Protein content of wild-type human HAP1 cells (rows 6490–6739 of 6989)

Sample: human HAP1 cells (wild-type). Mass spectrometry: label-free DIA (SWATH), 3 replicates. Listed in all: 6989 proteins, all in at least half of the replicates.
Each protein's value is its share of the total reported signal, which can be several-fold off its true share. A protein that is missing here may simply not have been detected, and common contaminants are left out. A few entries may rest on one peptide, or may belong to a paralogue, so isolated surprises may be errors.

- YPEL5, Protein yippee-like 5 [P62699]: 6 ppm
- KDELR1, ER lumen protein-retaining receptor 1 [P24390]: 6 ppm
- VANGL2, Vang-like protein 2 [Q9ULK5]: 6 ppm
- TRAFD1, TRAF-type zinc finger domain-containing protein 1 [O14545]: 6 ppm
- CDK13, Cyclin-dependent kinase 13 [Q14004]: 5.9 ppm
- KATNBL1, KATNB1-like protein 1 [Q9H079]: 5.9 ppm
- PEX13, Peroxisomal membrane protein PEX13 [Q92968]: 5.9 ppm
- ARLN, Sarcoplasmic/endoplasmic reticulum calcium ATPase regulator ARLN [Q8WVX3]: 5.9 ppm
- C2orf76, UPF0538 protein C2orf76 [Q3KRA6]: 5.9 ppm
- AMOTL1, Angiomotin-like protein 1 [Q8IY63]: 5.9 ppm
- PANX1, Pannexin-1 [Q96RD7]: 5.9 ppm
- LMTK2, Serine/threonine-protein kinase LMTK2 [Q8IWU2]: 5.9 ppm
- DXO, Decapping and exoribonuclease protein [O77932]: 5.9 ppm
- NHLRC3, NHL repeat-containing protein 3 [Q5JS37]: 5.9 ppm
- B4GALT7, Beta-1,4-galactosyltransferase 7 [Q9UBV7]: 5.9 ppm
- UST, Uronyl 2-sulfotransferase [Q9Y2C2]: 5.9 ppm
- ACOX3, Peroxisomal acyl-coenzyme A oxidase 3 [O15254]: 5.8 ppm
- PIK3C2B, Phosphatidylinositol 4-phosphate 3-kinase C2 domain-containing subunit beta [O00750]: 5.8 ppm
- PALM2AKAP2, PALM2-AKAP2 fusion protein [Q9Y2D5]: 5.8 ppm
- ZNFX1, NFX1-type zinc finger-containing protein 1 [Q9P2E3]: 5.8 ppm
- CLTCL1, Clathrin heavy chain 2 [P53675]: 5.8 ppm
- SLC25A44, Solute carrier family 25 member 44 [Q96H78]: 5.8 ppm
- ZNF830, Zinc finger protein 830 [Q96NB3]: 5.8 ppm
- PPP1R18, Phostensin [Q6NYC8]: 5.8 ppm
- SERINC3, Serine incorporator 3 [Q13530]: 5.8 ppm
- PSMB8, Proteasome subunit beta type-8 [P28062]: 5.8 ppm
- RFWD3, E3 ubiquitin-protein ligase RFWD3 [Q6PCD5]: 5.8 ppm
- MFAP1, Microfibrillar-associated protein 1 [P55081]: 5.8 ppm
- TRPM4, Transient receptor potential cation channel subfamily M member 4 [Q8TD43]: 5.8 ppm
- DENND11, DENN domain-containing protein 11 [A4D1U4]: 5.8 ppm
- PIP4P2, Type 2 phosphatidylinositol 4,5-bisphosphate 4-phosphatase [Q8N4L2]: 5.8 ppm
- ZNF711, Zinc finger protein 711 [Q9Y462]: 5.7 ppm
- DALRD3, DALR anticodon-binding domain-containing protein 3 [Q5D0E6]: 5.7 ppm
- FGF2, Fibroblast growth factor 2 [P09038]: 5.7 ppm
- SBF2, Myotubularin-related protein 13 [Q86WG5]: 5.7 ppm
- EME1, Structure-specific endonuclease subunit EME1 [Q96AY2]: 5.7 ppm
- C6orf89, Bombesin receptor-activated protein C6orf89 [Q6UWU4]: 5.7 ppm
- NEDD9, Enhancer of filamentation 1 [Q14511]: 5.7 ppm
- TRUB2, Pseudouridylate synthase TRUB2, mitochondrial [O95900]: 5.7 ppm
- PLEKHA3, Pleckstrin homology domain-containing family A member 3 [Q9HB20]: 5.7 ppm
- TTC13, Tetratricopeptide repeat protein 13 [Q8NBP0]: 5.7 ppm
- TBX5, T-box transcription factor TBX5 [Q99593]: 5.7 ppm
- SORL1, Sortilin-related receptor [Q92673]: 5.6 ppm
- GMPR, GMP reductase 1 [P36959]: 5.6 ppm
- MARK1, Serine/threonine-protein kinase MARK1 [Q9P0L2]: 5.6 ppm
- ATP10D, Phospholipid-transporting ATPase VD [Q9P241]: 5.6 ppm
- P4HTM, Transmembrane prolyl 4-hydroxylase [Q9NXG6]: 5.6 ppm
- HPS5, BLOC-2 complex member HPS5 [Q9UPZ3]: 5.6 ppm
- SPIN4, Spindlin-4 [Q56A73]: 5.6 ppm
- MAPK8, Mitogen-activated protein kinase 8 [P45983]: 5.6 ppm
- SUMO3, Small ubiquitin-related modifier 3 [P55854]: 5.6 ppm
- GALNT12, Polypeptide N-acetylgalactosaminyltransferase 12 [Q8IXK2]: 5.6 ppm
- CLDND1, Claudin domain-containing protein 1 [Q9NY35]: 5.6 ppm
- ERCC6, DNA excision repair protein ERCC-6 [Q03468]: 5.6 ppm
- NAP1L5, Nucleosome assembly protein 1-like 5 [Q96NT1]: 5.6 ppm
- VWA1, von Willebrand factor A domain-containing protein 1 [Q6PCB0]: 5.6 ppm
- AMOTL2, Angiomotin-like protein 2 [Q9Y2J4]: 5.6 ppm
- UQCC6, Ubiquinol-cytochrome c reductase complex assembly factor 6 [Q69YU5]: 5.5 ppm
- ATP11B, Phospholipid-transporting ATPase IF [Q9Y2G3]: 5.5 ppm
- RAP1GAP2, Rap1 GTPase-activating protein 2 [Q684P5]: 5.5 ppm
- PPP1R12C, Protein phosphatase 1 regulatory subunit 12C [Q9BZL4]: 5.5 ppm
- GIPC2, PDZ domain-containing protein GIPC2 [Q8TF65]: 5.5 ppm
- ATP2B2, Plasma membrane calcium-transporting ATPase 2 [Q01814]: 5.5 ppm
- CDCA7, Cell division cycle-associated protein 7 [Q9BWT1]: 5.5 ppm
- TMUB2, Transmembrane and ubiquitin-like domain-containing protein 2 [Q71RG4]: 5.5 ppm
- IL1RAP, Interleukin-1 receptor accessory protein [Q9NPH3]: 5.5 ppm
- JADE3, Protein Jade-3 [Q92613]: 5.4 ppm
- RND2, Rho-related GTP-binding protein RhoN [P52198]: 5.4 ppm
- NPTX1, Neuronal pentraxin-1 [Q15818]: 5.4 ppm
- SKIL, Ski-like protein [P12757]: 5.4 ppm
- PLCD3, 1-phosphatidylinositol 4,5-bisphosphate phosphodiesterase delta-3 [Q8N3E9]: 5.4 ppm
- PRXL2C, Peroxiredoxin-like 2C [Q7RTV5]: 5.4 ppm
- IFT46, Intraflagellar transport protein 46 homolog [Q9NQC8]: 5.4 ppm
- USP42, Ubiquitin carboxyl-terminal hydrolase 42 [Q9H9J4]: 5.4 ppm
- DUSP19, Dual specificity protein phosphatase 19 [Q8WTR2]: 5.4 ppm
- TNFRSF11A, Tumor necrosis factor receptor superfamily member 11A [Q9Y6Q6]: 5.4 ppm
- EMILIN3, EMILIN-3 [Q9NT22]: 5.4 ppm
- KRIT1, Krev interaction trapped protein 1 [O00522]: 5.4 ppm
- ABHD13, Protein ABHD13 [Q7L211]: 5.4 ppm
- ZNF512B, Zinc finger protein 512B [Q96KM6]: 5.4 ppm
- NMRAL1, NmrA-like family domain-containing protein 1 [Q9HBL8]: 5.4 ppm
- BRMS1, Breast cancer metastasis-suppressor 1 [Q9HCU9]: 5.4 ppm
- ANKRD16, Ankyrin repeat domain-containing protein 16 [Q6P6B7]: 5.3 ppm
- RAVER2, Ribonucleoprotein PTB-binding 2 [Q9HCJ3]: 5.3 ppm
- GLMP, Glycosylated lysosomal membrane protein [Q8WWB7]: 5.3 ppm
- SLIT2, Slit homolog 2 protein [O94813]: 5.3 ppm
- PITPNM1, Membrane-associated phosphatidylinositol transfer protein 1 [O00562]: 5.3 ppm
- PPP2R5B, Serine/threonine-protein phosphatase 2A 56 kDa regulatory subunit beta isoform [Q15173]: 5.3 ppm
- FADS3, Fatty acid desaturase 3 [Q9Y5Q0]: 5.3 ppm
- ATXN1L, Ataxin-1-like [P0C7T5]: 5.3 ppm
- CMTM4, CKLF-like MARVEL transmembrane domain-containing protein 4 [Q8IZR5]: 5.3 ppm
- R3HDM4, R3H domain-containing protein 4 [Q96D70]: 5.3 ppm
- VAMP4, Vesicle-associated membrane protein 4 [O75379]: 5.3 ppm
- MAFG, Transcription factor MafG [O15525]: 5.3 ppm
- BCL11A, BCL11 transcription factor A [Q9H165]: 5.3 ppm
- BTBD2, BTB/POZ domain-containing protein 2 [Q9BX70]: 5.3 ppm
- BBS7, BBSome complex member BBS7 [Q8IWZ6]: 5.2 ppm
- RNF138, E3 ubiquitin-protein ligase RNF138 [Q8WVD3]: 5.2 ppm
- NRP1, Neuropilin-1 [O14786]: 5.2 ppm
- IFNGR1, Interferon gamma receptor 1 [P15260]: 5.2 ppm
- EGLN3, Prolyl hydroxylase EGLN3 [Q9H6Z9]: 5.2 ppm
- ZBTB24, Zinc finger and BTB domain-containing protein 24 [O43167]: 5.2 ppm
- RNF10, E3 ubiquitin-protein ligase RNF10 [Q8N5U6]: 5.2 ppm
- ATRIP, ATR-interacting protein [Q8WXE1]: 5.2 ppm
- SLC31A1, High affinity copper uptake protein 1 [O15431]: 5.2 ppm
- ING1, Inhibitor of growth protein 1 [Q9UK53]: 5.2 ppm
- ZNF48, Zinc finger protein 48 [Q96MX3]: 5.2 ppm
- TUBGCP6, Gamma-tubulin complex component 6 [Q96RT7]: 5.2 ppm
- RASA2, Ras GTPase-activating protein 2 [Q15283]: 5.2 ppm
- KIT, Mast/stem cell growth factor receptor Kit [P10721]: 5.1 ppm
- SERINC5, Serine incorporator 5 [Q86VE9]: 5.1 ppm
- C1orf198, Uncharacterized protein C1orf198 [Q9H425]: 5.1 ppm
- KPTN, KICSTOR complex protein kaptin [Q9Y664]: 5.1 ppm
- APOBEC3F, DNA dC->dU-editing enzyme APOBEC-3F [Q8IUX4]: 5.1 ppm
- HASPIN, Serine/threonine-protein kinase haspin [Q8TF76]: 5.1 ppm
- BMPR1A, Bone morphogenetic protein receptor type-1A [P36894]: 5.1 ppm
- FBH1, F-box DNA helicase 1 [Q8NFZ0]: 5.1 ppm
- OCC1, Overexpressed in colon carcinoma 1 protein [Q8TAD7]: 5.1 ppm
- NIN, Ninein [Q8N4C6]: 5.1 ppm
- RBM23, Probable RNA-binding protein 23 [Q86U06]: 5.1 ppm
- TMEM63A, Mechanosensitive cation channel TMEM63A [O94886]: 5.1 ppm
- RNF130, E3 ubiquitin-protein ligase RNF130 [Q86XS8]: 5.1 ppm
- TLE4, Transducin-like enhancer protein 4 [Q04727]: 5.1 ppm
- NAXD, ATP-dependent (S)-NAD(P)H-hydrate dehydratase [Q8IW45]: 5 ppm
- UCP1, Mitochondrial brown fat uncoupling protein 1 [P25874]: 5 ppm
- RXFP4, Relaxin-3 receptor 2 [Q8TDU9]: 5 ppm
- SLC38A7, Sodium-coupled neutral amino acid transporter 7 [Q9NVC3]: 5 ppm
- CRLF1, Cytokine receptor-like factor 1 [O75462]: 5 ppm
- EAPP, E2F-associated phosphoprotein [Q56P03]: 5 ppm
- SLC25A29, Mitochondrial basic amino acids transporter [Q8N8R3]: 5 ppm
- RCHY1, RING finger and CHY zinc finger domain-containing protein 1 [Q96PM5]: 5 ppm
- GNAZ, Guanine nucleotide-binding protein G(z) subunit alpha [P19086]: 5 ppm
- SPPL2B, Signal peptide peptidase-like 2B [Q8TCT7]: 5 ppm
- PIK3CD, Phosphatidylinositol 4,5-bisphosphate 3-kinase catalytic subunit delta isoform [O00329]: 5 ppm
- KBTBD7, Kelch repeat and BTB domain-containing protein 7 [Q8WVZ9]: 5 ppm
- NEK4, Serine/threonine-protein kinase Nek4 [P51957]: 5 ppm
- PCGF5, Polycomb group RING finger protein 5 [Q86SE9]: 5 ppm
- DSC2, Desmocollin-2 [Q02487]: 5 ppm
- DENND5A, DENN domain-containing protein 5A [Q6IQ26]: 5 ppm
- PPL, Periplakin [O60437]: 5 ppm
- REXO1, RNA exonuclease 1 homolog [Q8N1G1]: 5 ppm
- EEIG2, EEIG family member 2 [Q5T8I3]: 5 ppm
- L1RE1, LINE-1 retrotransposable element ORF1 protein [Q9UN81]: 4.9 ppm
- SYDE1, Rho GTPase-activating protein SYDE1 [Q6ZW31]: 4.9 ppm
- IRAK4, Interleukin-1 receptor-associated kinase 4 [Q9NWZ3]: 4.9 ppm
- KLHL7, Kelch-like protein 7 [Q8IXQ5]: 4.9 ppm
- ENPP4, Bis(5'-adenosyl)-triphosphatase ENPP4 [Q9Y6X5]: 4.9 ppm
- TNIP1, TNFAIP3-interacting protein 1 [Q15025]: 4.9 ppm
- CCNL1, Cyclin-L1 [Q9UK58]: 4.9 ppm
- MAN2A2, Alpha-mannosidase 2x [P49641]: 4.9 ppm
- INPP1, Inositol polyphosphate 1-phosphatase [P49441]: 4.9 ppm
- ARR3, Arrestin-C [P36575]: 4.9 ppm
- RAB3IL1, Guanine nucleotide exchange factor for Rab-3A [Q8TBN0]: 4.9 ppm
- CLEC16A, Protein CLEC16A [Q2KHT3]: 4.9 ppm
- TIMM13, Mitochondrial import inner membrane translocase subunit Tim13 [Q9Y5L4]: 4.9 ppm
- SETD1B, Histone-lysine N-methyltransferase SETD1B [Q9UPS6]: 4.9 ppm
- RAB11FIP2, Rab11 family-interacting protein 2 [Q7L804]: 4.9 ppm
- ENTPD6, Ectonucleoside triphosphate diphosphohydrolase 6 [O75354]: 4.9 ppm
- PRKAR1B, cAMP-dependent protein kinase type I-beta regulatory subunit [P31321]: 4.9 ppm
- HDAC4, Histone deacetylase 4 [P56524]: 4.8 ppm
- RHBDF2, Inactive rhomboid protein 2 [Q6PJF5]: 4.8 ppm
- SNTB1, Beta-1-syntrophin [Q13884]: 4.8 ppm
- MLXIP, MLX-interacting protein [Q9HAP2]: 4.8 ppm
- UBR3, E3 ubiquitin-protein ligase UBR3 [Q6ZT12]: 4.8 ppm
- HMGCR, 3-hydroxy-3-methylglutaryl-coenzyme A reductase [P04035]: 4.8 ppm
- TTYH2, Protein tweety homolog 2 [Q9BSA4]: 4.8 ppm
- PSMC3IP, Homologous-pairing protein 2 homolog [Q9P2W1]: 4.8 ppm
- KLHL9, Kelch-like protein 9 [Q9P2J3]: 4.8 ppm
- UBN2, Ubinuclein-2 [Q6ZU65]: 4.8 ppm
- CAMKMT, Calmodulin-lysine N-methyltransferase [Q7Z624]: 4.8 ppm
- GPC6, Glypican-6 [Q9Y625]: 4.8 ppm
- PTRH1, Peptidyl-tRNA hydrolase [Q86Y79]: 4.8 ppm
- CHCHD6, MICOS complex subunit MIC25 [Q9BRQ6]: 4.7 ppm
- BICRA, BRD4-interacting chromatin-remodeling complex-associated protein [Q9NZM4]: 4.7 ppm
- TOM1L2, TOM1-like protein 2 [Q6ZVM7]: 4.7 ppm
- ARVCF, Splicing regulator ARVCF [O00192]: 4.7 ppm
- TAF3, Transcription initiation factor TFIID subunit 3 [Q5VWG9]: 4.7 ppm
- TTC7B, Tetratricopeptide repeat protein 7B [Q86TV6]: 4.7 ppm
- TNRC18, Trinucleotide repeat-containing gene 18 protein [O15417]: 4.7 ppm
- EPCAM, Epithelial cell adhesion molecule [P16422]: 4.7 ppm
- RRAGD, Ras-related GTP-binding protein D [Q9NQL2]: 4.7 ppm
- SPHK1, Sphingosine kinase 1 [Q9NYA1]: 4.7 ppm
- ADGRL1, Adhesion G protein-coupled receptor L1 [O94910]: 4.7 ppm
- SCLT1, Sodium channel and clathrin linker 1 [Q96NL6]: 4.7 ppm
- PPFIA2, Liprin-alpha-2 [O75334]: 4.6 ppm
- UBE3D, E3 ubiquitin-protein ligase E3D [Q7Z6J8]: 4.6 ppm
- GATAD1, GATA zinc finger domain-containing protein 1 [Q8WUU5]: 4.6 ppm
- CEP170B, Centrosomal protein of 170 kDa protein B [Q9Y4F5]: 4.6 ppm
- SPICE1, Spindle and centriole-associated protein 1 [Q8N0Z3]: 4.6 ppm
- USP33, Ubiquitin carboxyl-terminal hydrolase 33 [Q8TEY7]: 4.6 ppm
- DENND4A, C-myc promoter-binding protein [Q7Z401]: 4.6 ppm
- SREBF2, Sterol regulatory element-binding protein 2 [Q12772]: 4.6 ppm
- LRR1, Leucine-rich repeat protein 1 [Q96L50]: 4.6 ppm
- APPBP2, Amyloid protein-binding protein 2 [Q92624]: 4.6 ppm
- MRPL14, Large ribosomal subunit protein uL14m [Q6P1L8]: 4.5 ppm
- ZNF564, Zinc finger protein 564 [Q8TBZ8]: 4.5 ppm
- ULBP1, UL16-binding protein 1 [Q9BZM6]: 4.5 ppm
- ABCB11, Bile salt export pump [O95342]: 4.5 ppm
- CHCHD5, Coiled-coil-helix-coiled-coil-helix domain-containing protein 5 [Q9BSY4]: 4.5 ppm
- ZFP3, Zinc finger protein 3 homolog [Q96NJ6]: 4.5 ppm
- MGRN1, E3 ubiquitin-protein ligase MGRN1 [O60291]: 4.5 ppm
- SECISBP2, Selenocysteine insertion sequence-binding protein 2 [Q96T21]: 4.5 ppm
- HCK, Tyrosine-protein kinase HCK [P08631]: 4.5 ppm
- PYGO2, Pygopus homolog 2 [Q9BRQ0]: 4.5 ppm
- TAF1C, TATA box-binding protein-associated factor RNA polymerase I subunit C [Q15572]: 4.5 ppm
- PLEKHM2, Pleckstrin homology domain-containing family M member 2 [Q8IWE5]: 4.5 ppm
- FKBP14, Peptidyl-prolyl cis-trans isomerase FKBP14 [Q9NWM8]: 4.5 ppm
- INSR, Insulin receptor [P06213]: 4.5 ppm
- TMA16, Translation machinery-associated protein 16 [Q96EY4]: 4.5 ppm
- ENPP1, Ectonucleotide pyrophosphatase/phosphodiesterase family member 1 [P22413]: 4.4 ppm
- ZNF277, Zinc finger protein 277 [Q9NRM2]: 4.4 ppm
- CALHM5, Calcium homeostasis modulator protein 5 [Q8N5C1]: 4.4 ppm
- CHCHD4, Mitochondrial intermembrane space import and assembly protein 40 [Q8N4Q1]: 4.4 ppm
- NCOA1, Nuclear receptor coactivator 1 [Q15788]: 4.4 ppm
- RNF41, E3 ubiquitin-protein ligase NRDP1 [Q9H4P4]: 4.4 ppm
- MRPS26, Small ribosomal subunit protein mS26 [Q9BYN8]: 4.4 ppm
- ATF7, Cyclic AMP-dependent transcription factor ATF-7 [P17544]: 4.4 ppm
- BPIFB1, BPI fold-containing family B member 1 [Q8TDL5]: 4.4 ppm
- AKAP11, A-kinase anchor protein 11 [Q9UKA4]: 4.4 ppm
- SOX13, Transcription factor SOX-13 [Q9UN79]: 4.4 ppm
- PINX1, PIN2/TERF1-interacting telomerase inhibitor 1 [Q96BK5]: 4.4 ppm
- CRLS1, Cardiolipin synthase (CMP-forming) [Q9UJA2]: 4.4 ppm
- ENTR1, Endosome-associated-trafficking regulator 1 [Q96C92]: 4.3 ppm
- MTBP, Mdm2-binding protein [Q96DY7]: 4.3 ppm
- LMCD1, LIM and cysteine-rich domains protein 1 [Q9NZU5]: 4.3 ppm
- SPATA20, Spermatogenesis-associated protein 20 [Q8TB22]: 4.3 ppm
- RAD9A, Cell cycle checkpoint control protein RAD9A [Q99638]: 4.3 ppm
- LZTR1, Leucine-zipper-like transcriptional regulator 1 [Q8N653]: 4.3 ppm
- TRIM16, Tripartite motif-containing protein 16 [O95361]: 4.3 ppm
- CENPO, Centromere protein O [Q9BU64]: 4.3 ppm
- UBL5, Ubiquitin-like protein 5 [Q9BZL1]: 4.2 ppm
- PGS1, CDP-diacylglycerol--glycerol-3-phosphate 3-phosphatidyltransferase, mitochondrial [Q32NB8]: 4.2 ppm
- TBC1D7, TBC1 domain family member 7 [Q9P0N9]: 4.2 ppm
- FUNDC1, FUN14 domain-containing protein 1 [Q8IVP5]: 4.2 ppm
- THBS1, Thrombospondin-1 [P07996]: 4.2 ppm
- UBE3B, Ubiquitin-protein ligase E3B [Q7Z3V4]: 4.2 ppm
- BRI3, Membrane protein BRI3 [O95415]: 4.2 ppm
- ADAT2, tRNA-specific adenosine deaminase 2 [Q7Z6V5]: 4.2 ppm
- EFNA5, Ephrin-A5 [P52803]: 4.2 ppm
- TAF7, Transcription initiation factor TFIID subunit 7 [Q15545]: 4.1 ppm
- PARP9, Protein mono-ADP-ribosyltransferase PARP9 [Q8IXQ6]: 4.1 ppm
- PRR12, Proline-rich protein 12 [Q9ULL5]: 4.1 ppm
- SPG11, Spatacsin [Q96JI7]: 4.1 ppm
- EIF4E3, Eukaryotic translation initiation factor 4E type 3 [Q8N5X7]: 4.1 ppm
- ZNF316, Zinc finger protein 316 [A6NFI3]: 4.1 ppm
- RAB43, Ras-related protein Rab-43 [Q86YS6]: 4.1 ppm
- ZBTB9, Zinc finger and BTB domain-containing protein 9 [Q96C00]: 4.1 ppm
- ELK1, ETS domain-containing protein Elk-1 [P19419]: 4.1 ppm
- PGAP1, GPI inositol-deacylase [Q75T13]: 4.1 ppm
- SPTY2D1, Protein SPT2 homolog [Q68D10]: 4.1 ppm